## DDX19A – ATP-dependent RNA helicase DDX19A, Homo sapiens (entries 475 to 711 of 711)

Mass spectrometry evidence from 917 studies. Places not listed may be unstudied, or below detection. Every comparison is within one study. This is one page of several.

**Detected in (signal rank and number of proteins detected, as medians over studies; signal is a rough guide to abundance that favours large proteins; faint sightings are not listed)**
  peripheral blood AML blasts: rank 2100 of 5500 (1 study)
  monocyte-derived mature dendritic cells (Homo sapiens with Human alphaherpesvirus 1): rank 1700 of 3900 (1 study)
  U-937 cells: rank 2200 of 5800 (5 studies, 1200 to 3000)
  cultured breast cell line: rank 2400 of 6900 (1 study)
  SUIT-2.028 cells: rank 1200 of 1700 (1 study)
  colon mucosa: rank 1600 of 3100 (2 studies, 1500 to 1700)
  subcutaneous adipose tissue: rank 2000 of 4800 (2 studies)
  lung adenocarcinoma cells: rank 2400 of 7100 (2 studies, 1400 to 3500)
  substantia nigra: rank 2100 of 5000 (2 studies, 1200 to 2900)
  451Lu cells: rank 1800 of 4000 (1 study)
  MDA-MB-415 cells: rank 1900 of 4000 (1 study)
  HepaRG cells: rank 1400 of 2200 (1 study)
  pancreatic β-like cell spheroids: rank 1500 of 2400 (1 study)
  RT-112 cells: rank 1500 of 2600 (2 studies, 1400 to 1700)
  RERF-LC-KJ cells: rank 1700 of 3300 (1 study)
  melanoma tumor: rank 1600 of 2700 (1 study)
  neural stem cells: rank 2800 of 8400 (2 studies, 2700 to 2900)
  NUGC-4 cells: rank 1500 of 2300 (1 study)
  jejunal enteroids: rank 2500 of 6700 (1 study)
  BxPC-3 cells: rank 1800 of 3300 (3 studies, 1500 to 1800)
  medulloblastoma: rank 2700 of 7700 (2 studies, 1100 to 4300)
  SW1710 cells: rank 1600 of 2500 (1 study)
  UPMM3 cells: rank 1800 of 3200 (1 study)
  SQ20B cells: rank 1800 of 3200 (1 study)
  SK-HEP-1 cells: rank 1900 of 3600 (1 study)
  jejunal enterocytes: rank 2500 of 6200 (1 study)
  HMC3 cells: rank 2800 of 8200 (1 study)
  bone marrow plasma cells: rank 2000 of 3900 (1 study)
  Calu-3 cells: rank 2700 of 7400 (2 studies, 2400 to 3100)
  placental villi (Homo sapiens with Zika virus): rank 1800 of 3200 (1 study)
  cerebral cortex: rank 2500 of 6200 (2 studies, 1600 to 3500)
  OVCAR-3 cells: rank 3000 of 8700 (2 studies, 1500 to 4500)
  Huh7 cells (Homo sapiens with SARS coronavirus): rank 2600 of 6500 (1 study)
  platelets: rank 2000 of 3800 (2 studies, 1900 to 2100)
  placental villi: rank 1800 of 3200 (1 study)
  hTERT RPE-1 cells: rank 2900 of 7800 (2 studies, 2300 to 3500)
  Purkinje cells: rank 1900 of 3400 (1 study)
  LS180 cells: rank 3400 of 11000 (1 study)
  macrophages: rank 2100 of 3900 (1 study)
  HFF-1 cells (Homo sapiens with Monkeypox virus): rank 1800 of 3000 (1 study)
  jejunal mucosa: rank 2700 of 6400 (1 study)
  stem cell-derived islets: rank 2400 of 4700 (1 study)
  mesangial cells: rank 2900 of 6800 (1 study)
  pheochromocytoma cells: rank 2100 of 3600 (1 study)
  sensorimotor cortex: rank 2000 of 3200 (1 study)
  vertebra bone marrow: rank 2600 of 5400 (1 study)
  middle temporal gyrus: rank 2000 of 3200 (1 study)
  cervical squamous cell carcinoma cells: rank 2800 of 6300 (1 study)
  bile duct: rank 2400 of 4600 (1 study)
  cardiac organoids: rank 2100 of 3400 (1 study)
  pelvis bone marrow: rank 2600 of 5500 (1 study)
  SK-BR-3 cells: rank 2700 of 5600 (3 studies, 1500 to 3500)
  frontal cortex: rank 2700 of 5500 (2 studies, 1700 to 3700)
  SaOS-2 cells: rank 3000 of 7000 (1 study)
  OMM2.3 cells: rank 2100 of 3300 (1 study)
  SNU-C5 cells: rank 3300 of 8000 (1 study)
  MCF7 and T47D cells: rank 3200 of 7400 (1 study)
  SNU-C5 cells (Homo sapiens with Escherichia coli): rank 3500 of 9100 (1 study)
  1BR3-hTERT cells: rank 3200 of 7400 (1 study)
  THP-1 macrophages (Homo sapiens with Vaccinia virus): rank 3100 of 7200 (1 study)
  pelvis: rank 2800 of 5400 (1 study)
  temporal cortex: rank 2600 of 4800 (2 studies, 2200 to 3000)
  DAOY cells: rank 2900 of 5900 (2 studies, 1900 to 3900)
  lung: rank 2900 of 6100 (4 studies, 1200 to 5600)
  monocyte-derived mature dendritic cells (Homo sapiens with Human alphaherpesvirus 2): rank 2300 of 3800 (1 study)
  monocytes: rank 2400 of 3900 (1 study)
  paraganglioma: rank 2300 of 3500 (1 study)
  ovarian carcinoma: rank 2600 of 4400 (1 study)
  skull bone marrow: rank 2600 of 4300 (1 study)
  IMR-90 cells: rank 3400 of 7500 (1 study)
  A549 cells (Homo sapiens with Severe acute respiratory syndrome coronavirus 2): rank 2900 of 5500 (2 studies, 1300 to 4500)
  HaCaT cells (Homo sapiens with Human alphaherpesvirus 1): rank 3000 of 5800 (1 study)
  stem cell-derived cardiomyocyte aggregates: rank 2500 of 4000 (1 study)
  osteoblasts: rank 3400 of 7100 (1 study)
  myotubes: rank 2800 of 4800 (1 study)
  kidney organoids: rank 2400 of 3500 (1 study)
  HFFF-TERT fibroblasts (Homo sapiens with Human betaherpesvirus 5): rank 3500 of 7000 (2 studies, 2800 to 4100)
  N/TERT-1 keratinocytes: rank 3500 of 6900 (1 study)
  OV231 cells: rank 3700 of 7200 (1 study)
  differentiated neural progenitor cells: rank 3400 of 5900 (1 study)
  iPSC-derived astrocytes: rank 3600 of 6800 (2 studies, 3300 to 4000)
  OVCAR-8 cells: rank 3400 of 6000 (1 study)
  colorectal cancer organoids: rank 3500 of 6300 (2 studies, 3400 to 3700)
  HepAD38 cells: rank 3000 of 4400 (1 study)
  vertebra: rank 3500 of 5700 (1 study)
  PNT1A cells: rank 3400 of 5300 (1 study)
  neurons: rank 3600 of 5800 (1 study)
  heart left ventricle: rank 3500 of 5600 (2 studies, 1700 to 5400)
  HFFF-TERT fibroblasts: rank 3900 of 6900 (2 studies, 3900 to 4000)
  SK-MEL-28 cells: rank 5100 of 11000 (1 study)
  iPSC-derived neural cells: rank 4500 of 8300 (1 study)
  pericytes: rank 4000 of 6500 (1 study)
  HEL cells: rank 3700 of 5500 (1 study)
  skull: rank 3600 of 5100 (1 study)
  pericytes (Homo sapiens with Severe acute respiratory syndrome coronavirus 2): rank 4000 of 6500 (1 study)
  HFFF-TERT fibroblasts (Homo sapiens with human cytomegalovirus): rank 3900 of 5800 (1 study)
  synovial membrane: rank 4300 of 7000 (1 study)
  renal proximal tubular epithelial cells: rank 4500 of 7500 (1 study)
  double-positive cells: rank 4000 of 5800 (1 study)
  renal proximal tubular epithelial cells (Homo sapiens with BK polyomavirus): rank 4600 of 7500 (1 study)
  ovarian clear cell carcinoma cells: rank 4100 of 6100 (1 study)
  fibroblasts (Homo sapiens with Murine respirovirus): rank 4600 of 7300 (1 study)
  pericytes (Homo sapiens with Human immunodeficiency virus 1 with Severe acute respiratory syndrome coronavirus 2): rank 4400 of 6500 (1 study)
  PEO1 cells: rank 4300 of 6300 (1 study)
  SNU-423 cells: rank 4500 of 6600 (1 study)
  fibroblasts (Homo sapiens with human cytomegalovirus): rank 4500 of 6600 (1 study)
  urothelial cells: rank 5000 of 7500 (1 study)
  urothelial cells (Homo sapiens with BK polyomavirus): rank 5200 of 7500 (1 study)

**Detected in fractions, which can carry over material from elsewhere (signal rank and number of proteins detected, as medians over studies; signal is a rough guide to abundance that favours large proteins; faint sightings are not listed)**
  LNCaP cells, extracellular vesicles: rank 390 of 3800 (1 study)
  rhabdomyosarcoma cells, membranes: rank 440 of 4500 (1 study)
  HEK293 cells, polysome fractions 11-20: rank 320 of 2300 (1 study)
  HEK293 cells, polysome fractions 9-10: rank 390 of 2900 (1 study)
  KOPN-8 cells, cell surface: rank 440 of 2100 (1 study)
  BV-173 cells, cell surface: rank 500 of 2500 (1 study)
  BEAS-2B cells, nucleus: rank 620 of 3600 (1 study)
  HAP1 cells, nucleus: rank 520 of 2100 (1 study)
  IMR-90 cells, insoluble fraction: rank 980 of 7300 (1 study)
  HEK293 cells, soluble fraction: rank 770 of 4200 (1 study)
  NCI-H358 cells in decellularized lung scaffold, extracellular matrix extract (Homo sapiens with Rattus norvegicus): rank 650 of 3000 (1 study)
  neuroblastoma xenograft, plasma membrane: rank 800 of 4400 (1 study)
  16HBE14o- cells, microvesicles: rank 770 of 3800 (1 study)
  HCT116 cells, cytoplasm: rank 660 of 2700 (1 study)
  BEL-1 cells, cell surface: rank 610 of 2300 (1 study)
  AMO-1 cells, cell surface: rank 660 of 2600 (1 study)
  HEK293T cells, REEP5-positive ER membrane vesicles: rank 780 of 3700 (1 study)
  brain microvascular endothelial cells, extracellular vesicles: rank 730 of 2900 (1 study)
  T128 cells, cell surface: rank 720 of 2800 (1 study)
  brain, sarkosyl-insoluble fraction: rank 690 of 2500 (1 study)
  naive pluripotent stem cells, chromatin: rank 1100 of 5600 (1 study)
  BLaER1 cells, chromatin: rank 1000 of 4800 (1 study)
  kidney organoids, cellular fraction: rank 920 of 4100 (1 study)
  kidney organoids, extracellular matrix: rank 890 of 3500 (1 study)
  HEK293F cells, cytoplasm: rank 1100 of 5700 (1 study)
  KG-1a cells, SMA-resistant membranes: rank 780 of 2700 (1 study)
  RPMI 8226 cells, cell surface: rank 890 of 3400 (1 study)
  LAPC-4 cells, extracellular vesicles: rank 1200 of 5600 (1 study)
  iPSC-derived cortical neurons, insoluble fraction: rank 910 of 3200 (1 study)
  BEAS-2B cells, cytoplasm: rank 1000 of 3800 (1 study)
  engineered vascular tissue, ECM-enriched extract (guanidine): rank 1500 of 7800 (1 study)
  virions (Zaire ebolavirus with Homo sapiens): rank 980 of 3300 (1 study)
  K562 cells, NP-40-soluble fraction: rank 1300 of 5400 (1 study)
  HEK293T cells, microsomes: rank 1400 of 6400 (1 study)
  engineered vascular tissue, soluble extract: rank 1600 of 8100 (1 study)
  angular gyrus, sarkosyl-insoluble fraction: rank 1700 of 7500 (1 study)
  16HBE14o- cells, microvesicles (Homo sapiens with Mycobacteroides abscessus): rank 1400 of 4500 (1 study)

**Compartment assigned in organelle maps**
  nucleus: Flp-In 293 cells, CFBE41o- cells

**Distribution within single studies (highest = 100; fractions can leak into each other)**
  autonomic ganglia cancer cell lines 100, pleura cancer cell lines 83, haematopoietic and lymphoid cancer cell lines 79, thyroid cancer cells 75, down to pancreas cancer cell lines 37
  BT-20 cells 100, CAL-51 cells 63, SUM149PT cells 57, T47D cells 56, down to HCC1143 cells 38
  RKO cells 100, induced pluripotent stem cells 75, HT-29 cells 56
  KOPN-8 cells cell surface 100, BEL-1 cells cell surface 63, BV-173 cells cell surface 51, TOM-1 cells cell surface 47, down to REH cells cell surface 26
  KG-1 cells 100, KG-1a cells 89, NB4 cells 89, SET-2 cells 85, down to ME-1 cells 34
  A375 cells 100, G-361 cells 89, SK-MEL-1 cells 78, SH-4 cells 64, down to SK-MEL-3 cells 47
  SK-N-AS cells 100, HEK293T cells 94, CAL-33 cells 62, Jurkat cells 34
  HepG2 cells 100, HLF cells 87, SNU-182 cells 81, Huh7 cells 79, down to HuH-6 cells 47
  K562 cells 100, HepG2 cells 80, RKO cells 66, U2OS cells 65, down to Jurkat cells 17
  HepG2 cells 100, HLF cells 86, SNU-182 cells 81, Huh7 cells 80, down to Huh-6 cells 47
  fractions of neural stem cells: cytosol 100, whole 93, nucleus 43
  BT-549 cells 100, MCF10A cells 81, MDA-MB-231 cells 34
  fractions of MDA-MB-231 cells: small extracellular vesicles 100, blebbisomes 74, motile vesicles 59, large extracellular vesicles 46

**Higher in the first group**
  human A1847 ovarian cancer cells | dBET6-resistant vs parental | 1.6× (n=4)
  human A1847 ovarian cancer cells | thalidomide-degrader-resistant vs parental | 1.5× (n=4)
  primary B cells isolated from human peripheral blood and cultured | EBV infection (2 days) vs uninfected | 1.5× (n=3)
  primary B cells isolated from human peripheral blood and cultured | EBV infection (4 days) vs uninfected | 1.9× (n=3)
  primary B cells isolated from human peripheral blood and cultured | EBV infection (7 days) vs uninfected | 2× (n=3)
  primary B cells isolated from human peripheral blood and cultured | EBV infection (14 days) vs uninfected | 1.8× (n=3)
  primary B cells isolated from human peripheral blood and cultured | EBV infection (28 days) vs uninfected | 1.6× (n=3)
  human Calu-3 cells | SARS-CoV-2 infection (24 h) vs mock | 1.6× (n=3)
  human HCC827 lung adenocarcinoma cells | gefitinib-resistant HCC827/GR vs parental HCC827 | 4.1× (n=3)
  human K029A melanoma cells | chronic BRAF-inhibitor resistant vs parental, both DMSO-treated | 2.1× (n=3)
  serum-free culture medium of human MDA-MB-231 breast cancer cells | palbociclib (7 days) vs DMSO | 1.3× (n=3)
  formalin-fixed paraffin-embedded pancreas tissue from people | pancreatoblastoma vs normal | 1.6× (n=9)
  human SW620 colorectal adenocarcinoma cells vs human SW480 colorectal adenocarcinoma cells | SW620 vs SW480 cells | 2.1× (n=3)

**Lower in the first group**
  human 22Rv1 prostate cancer cells vs human RWPE-1 benign prostate epithelial cells | 22Rv1 prostate cancer cells vs benign RWPE-1 cells, both in MEM | 1.9× (n=3)
  primary human brain astrocytes cultured from healthy cortical tissue | HIV-1 and SARS-CoV-2 co-infection vs mock | 1.5× (n=3)
  10-week cortical organoids differentiated from human induced pluripotent stem cells vs human induced pluripotent stem cells (UCLiOO017-A-1 line) | cortical organoids (BrainPhys medium) vs undifferentiated iPSCs | 1.9× (n=3)
  human neural stem cells differentiated in culture for 14 days vs human neural stem cells in culture | 14 days of differentiation (PBS) vs undifferentiated | 1.7× (n=3)
  human HEK293T cells | NDUFB10 knockout vs wild type | 1.9× (n=3)
  human induced pluripotent stem cells undergoing hepatogenic differentiation | day 12 of hepatogenic differentiation vs day 0 undifferentiated | 1.6× (n=4)
  human induced pluripotent stem cells undergoing hepatogenic differentiation | day 12 of HC3X differentiation vs day 0 undifferentiated | 2× (n=4)
  human induced pluripotent stem cells undergoing hepatogenic differentiation | day 20 of HC3X differentiation vs day 0 undifferentiated | 2× (n=4)
  human HFFF-TERT fibroblasts | MG132 (from 2 h after infection) vs no MG132, in vaccinia virus infection at 12 h | 1.4× (n=3)
  human HL-60 acute myeloid leukemia cells | venetoclax-azacitidine resistant subline vs parental | 1.6× (n=4)
  human iPSC-derived NGN2-induced glial-free excitatory neurons (igNeurons) differentiated from iPSCs | 9 days of differentiation vs undifferentiated iPSCs | 6.7× (n=3)
  human Ff-I01 iPSCs differentiated into hepatocyte-like cells in 2D culture | day 4 of differentiation vs day 0 iPSCs | 1.4× (n=2)
  human Ff-I01 iPSCs differentiated into hepatocyte-like cells in 2D culture | day 7 of differentiation vs day 0 iPSCs | 2.5× (n=3)
  human Ff-I01 iPSCs differentiated into hepatocyte-like cells in 2D culture | day 9 of differentiation vs day 0 iPSCs | 2× (n=3)
  human Ff-I01 iPSCs differentiated into hepatocyte-like cells in 2D culture | day 11 of differentiation vs day 0 iPSCs | 2.3× (n=3); this study has 3 more such comparisons
  human K562 cells with SNORD127 gene inactivated | PMA vs untreated, in SNORD127-inactivated cells | 1.6× (n=3)
  immortalized human KM155C25 skeletal muscle satellite cells | differentiation day 3 (72 h) vs proliferating myoblasts (day -1) | 1.6× (n=3)
  immortalized human KM155C25 skeletal muscle satellite cells | differentiation day 4 (96 h) vs proliferating myoblasts (day -1) | 1.8× (n=3)
  human MDA-MB-231 breast cancer cells | palbociclib (7 days) vs DMSO, in serum-containing medium | 1.5× (n=2)
  human MDA-MB-231 breast cancer cells vs human MCF-10A breast epithelial cells | MDA-MB-231 triple-negative breast cancer cells vs non-tumorigenic MCF-10A cells | 2.3× (n=9)
  human MHH-ES-1 Ewing sarcoma cells with doxycycline-inducible EWSR1-FLI1 shRNA | doxycycline-induced EWSR1-FLI1 knockdown vs untreated | 1.7× (n=3)
  human MIA PaCa-2 pancreatic cancer cells | JPH203 vs untreated | 1.3× (n=3)
  human PaTu-8902 pancreatic cancer cells | 5 uM brequinar (24 h) vs DMSO | 1.5× (n=3)
  human RD-ES Ewing sarcoma cells with doxycycline-inducible EWSR1-FLI1 shRNA | doxycycline-induced EWSR1-FLI1 knockdown vs untreated | 1.6× (n=3)
  human SH-SY5Y neuroblastoma cells | differentiated vs undifferentiated, wild type | 1.5× (n=3)
  human SH-SY5Y neuroblastoma cells | FT671 vs DMSO, undifferentiated | 2.3× (n=3)
  human SH-SY5Y neuroblastoma cells | retinoic acid in 10% FBS for 6 days vs undifferentiated | 1.8× (n=3)
  human SH-SY5Y neuroblastoma cells | retinoic acid then retinoic acid plus TPA in 10% FBS for 6 days vs undifferentiated | 1.8× (n=3)
  human SH-SY5Y neuroblastoma cells | retinoic acid in 3% FBS for 6 days vs undifferentiated | 1.5× (n=3)
  human SH-SY5Y neuroblastoma cells | retinoic acid then retinoic acid plus TPA in 3% FBS for 6 days vs undifferentiated | 1.5× (n=3)
  full-thickness skin biopsies from leg wounds of healthy older adults | 2 days after wounding vs 1 day after wounding | 1.5× (n=14)
  full-thickness skin biopsies from leg wounds of healthy older adults | 7 days after wounding vs 1 day after wounding | 1.5× (n=14)
  patient-derived SU-DIPGXIII diffuse midline glioma cells | FB23-2 (8 µM, 24 h) vs DMSO | 1.5× (n=3)
  human SW620 colorectal cancer cells | oxaliplatin vs untreated, both with OGT knockdown | 2.5× (n=3)
  PMA-differentiated human THP-1 macrophages vs human THP-1 cells | PMA-differentiated M0 macrophages vs undifferentiated THP-1 monocytes | 1.5× (n=3)

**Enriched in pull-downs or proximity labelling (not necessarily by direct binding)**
  anti-FLAG pull-downs from human 293 cells transfected with FLAG-AK2 vs anti-FLAG pull-downs from human 293 cells transfected with empty vector | FLAG-AK2 pull-down vs empty vector pull-down, both SDA crosslinked in cells | 2.1× (n=3)
  BioID streptavidin pull-downs of BirA*-GR from human Flp-In T-REx 293 cells vs streptavidin pull-downs of BirA* control from human Flp-In T-REx 293 cells | BirA*-GR pull-down vs BirA* alone, both with dexamethasone | 13× (n=2)
  BioID streptavidin pull-downs of BirA*-GR from human Flp-In T-REx 293 cells vs streptavidin pull-downs of BirA* control from human Flp-In T-REx 293 cells | BirA*-GR pull-down vs BirA* alone, both vehicle-treated | 11× (n=2)
  BioID proximity-labeling pull-downs from human Flp-In T-REx 293 cells | BirA-ADAR1 p150 vs BirA-GFP, both interferon alpha 2a treated | quantified only in p150 IFN (n=3)
  lncRNA RAP-MS pull-downs from human foreskin fibroblasts lytically infected with HCMV Toledo | RNA1.2 sense probe vs antisense probe | quantified only in RNA1.2 sense (n=2)
  lncRNA RAP-MS pull-downs from human foreskin fibroblasts lytically infected with HCMV Toledo | RNA4.9 sense probe vs antisense probe | quantified only in RNA4.9 sense (n=2)
  Strep affinity pull-downs from human HEK293T cells | TwinStrep-AMPK alpha1 pull-down vs vector control pull-down | 3.9× (n=3)
  immunoprecipitates from RIPK2-knockout human HEK293T cells transfected with RIPK2 constructs | anti-FLAG pull-down of 3xFLAG-RIPK2 vs IgG control pull-down | quantified only in RIPK2-FLAG (n=4)
  immunoprecipitates from RIPK2-knockout human HEK293T cells transfected with RIPK2 constructs | anti-FLAG pull-down of cytoplasmic (NES) 3xFLAG-RIPK2 vs IgG control pull-down | quantified only in NES RIPK2-FLAG (n=4)

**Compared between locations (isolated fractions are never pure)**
  Homo sapiens CD4+ T cells | membrane/organelle fraction vs cytosol, resting cells | 3.5× lower (n=3)
  laser-capture microdissected formalin-fixed lung tissue from humans | fibroblastic foci vs IPF alveoli | 6.9× higher (n=12)
  Homo sapiens HEK293F cells | nuclear fraction vs cytoplasmic fraction | 2.4× lower (n=4)
  human HEK293T cells expressing cleavable epitope-tagged REEP5 | microsomes vs cell lysate | 1.3× lower (n=3)
  human HEK293T cells expressing cleavable epitope-tagged SEC61b | microsomes vs cell lysate | 1.7× lower (n=3)
  Homo sapiens | HepG2 cells vs PH5CH hepatocytes | 1.6× higher (n=3)
  Homo sapiens | HT-29 cells vs iPSCs | 1.3× lower (n=3)
  extracellular vesicles from human MDA-MB-231 breast cancer cells | MoVes vs small EVs | 1.6× lower (n=3)
  human neural stem cells | nucleus vs whole cell input | 2× lower (n=4)
  human neural stem cells | nucleus vs cytosol | 2.2× lower (n=4)
  Homo sapiens | RKO cells vs iPSCs | 1.3× higher (n=3)
  human SW480 colorectal cancer cells | large extracellular vesicles vs cell lysate | 6.4× lower (n=3)
  human SW480 colorectal cancer cells | small membrane-bound remnants vs cell lysate | 7.5× lower (n=3)
  human SW620 colorectal cancer cells | small extracellular vesicles vs cell lysate | 2.6× lower (n=3)
  human SW620 colorectal cancer cells | large extracellular vesicles vs cell lysate | 2.2× lower (n=3)
  Homo sapiens trophectoderm stem cells | extracellular vesicles vs whole cell lysate | 1.8× lower (n=6)

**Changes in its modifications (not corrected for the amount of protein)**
  K460 acetylation (Q9NUU7): human HAP1 cells | MS-275 (3 µM, 24 h) vs untreated | 1.5× higher (n=3)
  S85 phosphorylation (Q9NUU7): human BL-2 Burkitt lymphoma cells | 30 min anti-IgM stimulation vs unstimulated, both with DMSO solvent | 2.5× higher (n=2)
  S85 phosphorylation (Q9NUU7): human BT-474 cells | 10% serum (10 min) vs untreated | 3.6× higher (n=4)
  S85 phosphorylation (Q9NUU7): human DLD-1 cells | 10% serum (10 min) vs untreated | 28× higher (n=4)
  S85 phosphorylation (Q9NUU7): human ML-1 cells | 10% serum (10 min) vs untreated | 22× higher (n=4)